Glycine max LOC100784894 – eIF-2B GDP-GTP exchange factor subunit epsilon

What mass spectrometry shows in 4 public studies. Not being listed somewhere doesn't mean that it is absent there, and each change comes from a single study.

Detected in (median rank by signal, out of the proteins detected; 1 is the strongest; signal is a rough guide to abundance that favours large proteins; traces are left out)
leaf	rank 1800 of 7200 (1 study)
seed	rank 2100 of 3500 (1 study)
root	rank 2700 of 5500 (1 study)
alternative protein food	rank 2600 of 4300 (1 study)